== Proteome of the human NKTert bone marrow stromal cell line (rows 1–491 of 7859) ==

NKTert is a human bone marrow stromal cell line immortalized by expression of telomerase reverse transcriptase (hTERT). It is used as a model of the marrow microenvironment, for example as a supportive feeder layer for leukemia cells. Whole cultured cells were lysed and their proteins measured by tandem mass tag labelling with peptide fractionation.

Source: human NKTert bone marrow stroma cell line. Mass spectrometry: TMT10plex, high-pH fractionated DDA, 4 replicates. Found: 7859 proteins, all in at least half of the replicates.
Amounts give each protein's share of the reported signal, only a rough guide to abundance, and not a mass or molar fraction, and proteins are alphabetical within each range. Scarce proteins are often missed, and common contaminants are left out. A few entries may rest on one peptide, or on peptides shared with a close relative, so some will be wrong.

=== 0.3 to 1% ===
gene name,accession
AHNAK,Q09666
DYNC1H1,Q14204
EEF1A1,P68104
EEF2,P13639
ENO1,P06733
FLNA,H0Y5F3
GAPDH,P04406
MYH9,P35579
PKM,P14618
PLEC,E9PKG0
VIM,P08670

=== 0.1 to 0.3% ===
gene name,accession
ACTN4,H7C144
AHNAK2,Q8IVF2
ALDOA,P04075
ANXA1,P04083
ANXA2,H0YL33
ANXA6,E5RK69
ATP5F1A,P25705
CCT2,P78371
CCT5,P48643
CCT8,P50990
CLTC,A0A087WVQ6
CSE1L,P55060
DHX9,Q08211
DNMT1,P26358
DSP,P15924
DST,E9PEB9
EEA1,Q15075
EEF1G,P26641
EIF3A,Q14152
EIF3G,K7ER90
EIF4G1,E7EX73
EPRS1,P07814
EZR,E7EQR4
FASN,P49327
FLNB,O75369
FLNC,Q14315
FN1,P02751
GARS1,P41250
GCN1,Q92616
GMPS,P49915
GOLGB1,Q14789
H4C1,P62805
HDLBP,A0A024R4E5
HK1,P19367
HNRNPA1,P09651
HNRNPC,B2R5W2
HNRNPM,M0QZM1
HNRNPU,Q00839
HSP90AA1,P07900
HSP90AB1,P08238
HSP90B1,P14625
HSPA4,P34932
HSPA5,P11021
HSPA8,E9PS65
HSPA9,P38646
HSPD1,P10809
IGF2R,P11717
IQGAP1,P46940
LDHA,P00338
LDHB,P07195
LMNA,P02545
LMNB2,J9JID7
LRPPRC,P42704
MACF1,A0A0A6YYJ5
MAP4,E7EVA0
MATR3,A8MXP9
MCM6,Q14566
MKI67,P46013
MSN,P26038
MTHFD1,F5H2F4
MYH10,P35580
MYOF,Q9NZM1
NCL,H7BY16
NPM1,P06748
NUMA1,Q14980
P4HB,P07237
PARP1,P09874
PDCD6IP,Q8WUM4
PDIA3,H7BZJ3
PGK1,P00558
PPIA,P62937
PRKDC,P78527
PRPF8,Q6P2Q9
PSMD2,Q13200
RAD50,C9JNH8
RPL4,P36578
RPL6,Q02878
RRBP1,Q9P2E9
SFPQ,P23246
SMC1A,Q14683
SMC2,O95347
SMC3,Q9UQE7
SMC4,C9JJ64
SNRNP200,O75643
SPTAN1,Q13813
SPTBN1,Q01082
STIP1,P31948
SUPT16H,Q9Y5B9
TCOF1,Q13428
THRAP3,Q9Y2W1
TLN1,Q9Y490
TOP1,P11387
TPR,P12270
VCL,P18206
VCP,P55072
XRCC5,P13010
XRCC6,P12956

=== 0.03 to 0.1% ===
gene name,accession
AARS1,P49588
ABCF1,Q5STZ8
ACAT1,E9PKF3
ACIN1,E7EQT4
ACLY,P53396
ACTN1,P12814
ADAR,P55265
ADH5,P11766
AHCY,P23526
AKAP12,Q02952
ALDH18A1,P54886
ANLN,Q9NQW6
ANP32B,Q92688
ANPEP,P15144
ANXA5,P08758
AP3B1,O00203
AP3D1,O14617
ARCN1,B0YIW6
ARHGDIA,P52565
ARHGEF2,Q92974
ASS1,P00966
ATIC,P31939
ATP1A1,P05023
ATP2A2,P16615
BAZ1B,Q9UIG0
BCLAF1,Q9NYF8
BOD1L1,Q8NFC6
BZW1,Q7L1Q6
CAD,P27708
CALD1,Q05682
CALM1,P62158
CALR,P27797
CAND1,Q86VP6
CANX,P27824
CAP1,Q01518
CAPN2,P17655
CAPZB,P47756
CAST,E7EVY3
CAV1,E9PCT5
CCAR1,Q8IX12
CCAR2,Q8N163
CCDC88A,Q3V6T2
CCT3,P49368
CCT4,P50991
CCT6A,P40227
CCT7,Q99832
CDC37,K7EL68
CENPF,P49454
CEP170,H0Y4T4
CEP250,Q9BV73
CFL1,P23528
CHD4,A0A0C4DGG9
CIT,H7BYJ3
CKAP4,Q07065
CKAP5,Q14008
CLIC1,O00299
CLIP1,P30622
CNBP,P62633
CNOT1,A5YKK6
COL6A3,P12111
COPA,P53621
COPB1,P53618
COPB2,P35606
CORO1C,Q9ULV4
CRABP2,P29373
CSDE1,O75534
CTNND1,C9JZR2
CTTN,Q14247
DARS1,P14868
DCTN1,E7EX90
DCTN2,Q13561
DDB1,Q16531
DDX1,Q92499
DDX17,Q92841
DDX18,Q9NVP1
DDX21,Q9NR30
DDX23,Q9BUQ8
DDX46,A0A0C4DG89
DDX5,J3KTA4
DHX15,O43143
DIAPH1,A0A0G2JH68
DIDO1,Q9BTC0
DKC1,O60832
DNAJB1,P25685
DNAJC13,O75165
DNAJC7,Q99615
DNM1L,O00429
ECPAS,Q5VYK3
EEF1D,E9PRY8
EFTUD2,Q15029
EGFR,P00533
EIF2S1,P05198
EIF2S2,P20042
EIF3B,P55884
EIF3CL,B5ME19
EIF3I,Q13347
EIF4A1,J3QS69
EIF4B,E7EX17
EIF4G2,P78344
EIF5,P55010
EIF5B,A0A087WUT6
EPB41L2,O43491
FABP5,Q01469
FARSB,Q9NSD9
FH,P07954
FKBP4,Q02790
FLII,Q13045
FSCN1,Q16658
FUBP1,Q96AE4
FUBP3,Q96I24
G3BP1,Q13283
GANAB,Q14697
GART,P22102
GBF1,Q92538
GEMIN5,Q8TEQ6
GLUD1,P00367
GNL3,Q9BVP2
GOLGA3,Q08378
GOLGA4,Q13439
GOT2,P00505
GPD2,P43304
GPI,A0A0A0MTS2
GSS,P48637
GSTO1,P78417
GTF2I,P78347
GTPBP4,Q9BZE4
H1-10,Q92522
H1-4,P10412
H1-5,P16401
HADHA,P40939
HDGF,P51858
HECTD1,A0A087X2H1
HMGA1,P17096
HNRNPA2B1,P22626
HNRNPA3,P51991
HNRNPD,Q14103
HNRNPK,P61978
HNRNPL,P14866
HNRNPR,O43390
HNRNPUL1,Q9BUJ2
HNRNPUL2,Q1KMD3
HP1BP3,Q5SSJ5
HSPA1B,A0A0G2JIW1
HSPE1,P61604
HSPH1,Q92598
HUWE1,A0A087X1S3
HYOU1,Q9Y4L1
IARS1,P41252
IFI16,Q16666
IGF2BP3,O00425
ILF3,Q12906
IMMT,C9J406
IMPDH2,H0Y4R1
IPO5,O00410
ITPR3,Q14573
IVL,P07476
KHSRP,Q92945
KIF11,P52732
KIF5B,P33176
KLC1,G3V3H3
KPNB1,Q14974
KTN1,Q86UP2
LAP3,P28838
LARP1,Q6PKG0
LARS1,Q9P2J5
LASP1,Q14847
LGALS1,P09382
LIMA1,Q9UHB6
LMNB1,P20700
LONP1,K7EKE6
LRP1,Q07954
LRRFIP1,Q32MZ4
LUZP1,Q86V48
MAP1B,P46821
MARS1,P56192
MCM2,P49736
MCM3,P25205
MCM4,P33991
MCM5,P33992
MCM7,P33993
MDH1,P40925
MDH2,P40926
MIA3,Q5JRA6
MME,P08473
MMP1,P03956
MSH2,P43246
MSH6,P52701
MTA2,O94776
MTREX,P42285
MVP,Q14764
MYBBP1A,Q9BQG0
MYO1B,E9PDF6
MYO1C,O00159
MYO5A,A0A087WY00
MYO6,A0A0A0MRM8
NAA15,Q9BXJ9
NAMPT,P43490
NASP,P49321
NCAPD2,Q15021
NDC80,O14777
NIBAN1,Q9BZQ8
NIBAN2,Q96TA1
NME1,P15531
NOLC1,A0A0A0MRM9
NONO,Q15233
NOP2,P46087
NPEPPS,E9PLK3
NQO1,B4DLR8
NUDC,Q9Y266
NUP153,P49790
NUP205,Q92621
NUP214,B7ZAV2
NUP93,Q8N1F7
OPA1,O60313
PA2G4,Q9UQ80
PABPC1,E7ERJ7
PABPC4,Q13310
PALM2AKAP2,Q9Y2D5
PARK7,Q99497
PCNA,P12004
PDCD11,Q14690
PDIA4,P13667
PDIA6,Q15084
PFN1,P07737
PGAM1,P18669
PGM2,Q96G03
PHB2,Q99623
PHGDH,O43175
PLIN3,O60664
PLS3,P13797
PNN,Q9H307
POLR2A,A0A0C4DGZ0
POLR2B,C9J2Y9
PPIB,P23284
PPP1R12A,O14974
PPP2R1A,P30153
PRIM1,P49642
PRKCSH,K7ELL7
PRPF6,O94906
PRRC2C,E7EPN9
PSMA3,P25788
PSMA4,P25789
PSMC1,P62191
PSMC2,P35998
PSMC3,P17980
PSMC4,P43686
PSMC5,P62195
PSMD1,Q99460
PSMD11,O00231
PSMD12,O00232
PSMD3,O43242
PSMD6,Q15008
PTPN1,P18031
PUF60,A0A0J9YVP6
PYGB,P11216
QARS1,P47897
RAB7A,P51149
RALY,Q9UKM9
RAN,B5MDF5
RANBP2,P49792
RANGAP1,P46060
RARS1,P54136
RBM39,Q14498
RDX,P35241
RECQL,P46063
RIF1,Q5UIP0
RNF213,A0A0A0MTC1
ROCK1,Q13464
RPA1,P27694
RPL10,F8W7C6
RPL12,P30050
RPL13,P26373
RPL13A,P40429
RPL14,P50914
RPL15,P61313
RPL18A,Q02543
RPL19,J3KTE4
RPL23A,P62750
RPL24,C9JNW5
RPL28,P46779
RPL3,P39023
RPL31,P62899
RPL35,P42766
RPL36,Q9Y3U8
RPL5,P46777
RPL7,P18124
RPL7A,P62424
RPL8,P62917
RPLP0,F8VU65
RPN1,P04843
RPS16,P62249
RPS19,P39019
RPS2,P15880
RPS3,E9PJN9
RPS3A,P61247
RPS6,P62753
RPS7,P62081
RPS9,A0A024R4M0
RSL1D1,I3L1A3
RTCB,Q9Y3I0
RUVBL2,Q9Y230
SAFB,Q15424
SCRN1,Q12765
SEPTIN7,Q16181
SERBP1,Q8NC51
SERPINB2,P05120
SF3B1,O75533
SF3B2,Q13435
SF3B3,Q15393
SHMT2,P34897
SLC25A3,Q00325
SLK,Q9H2G2
SLTM,Q9NWH9
SMCHD1,A6NHR9
SND1,Q7KZF4
SNRNP70,P08621
SOD1,P00441
SON,P18583
SRP68,Q9UHB9
SRP72,O76094
SRPRA,P08240
SRRM2,Q9UQ35
SRRT,Q9BXP5
SRSF1,J3KTL2
SSB,P05455
STMN1,P16949
SYNCRIP,O60506
SYNE1,F5H422
TAGLN2,P37802
TALDO1,P37837
TARS1,P26639
TCP1,F5H136
TFRC,P02786
THOC2,H0Y7U4
THOP1,P52888
TIMM44,O43615
TJP1,G3V1L9
TKT,A0A0B4J1R6
TMPO,P42166
TOMM70,O94826
TOP2A,P11388
TOP2B,Q02880
TP53BP1,Q12888
TPI1,P60174
TPM3,J3KN67
TPM4,P67936
TPX2,Q9ULW0
TRAP1,I3L0K7
TRIM28,Q13263
TRIP11,Q15643
TRIP12,Q14669
TUFM,P49411
TXLNA,P40222
U2AF2,P26368
UACA,H0YNH8
UAP1,Q16222
UBA1,P22314
UBA2,Q9UBT2
UBA6,A0AVT1
UBAP2L,Q14157
UBR4,Q5T4S7
UGGT1,Q9NYU2
UNC45A,Q9H3U1
UPF1,Q92900
USO1,O60763
USP14,P54578
USP7,Q93009
UTP20,O75691
UTRN,P46939
VARS1,P26640
VDAC1,P21796
VDAC2,P45880
WDR1,O75083
XPO1,O14980
XRN2,Q9H0D6
YARS1,P54577
YLPM1,P49750
YWHAE,P62258
YWHAQ,P27348
YWHAZ,P63104
ZC3H15,Q8WU90
ZFR,Q96KR1
ZNF638,Q14966

Large cytoskeletal and cell-adhesion proteins lead the list, including plectin, vimentin, AHNAK, non-muscle myosin-9, filamins, talin and vinculin, as expected for adherent mesenchymal cells. Markers of active proliferation and chromosome organization, such as Ki-67, SMC2, SMC3 and NuMA, also rank fairly high, consistent with a dividing immortalized line.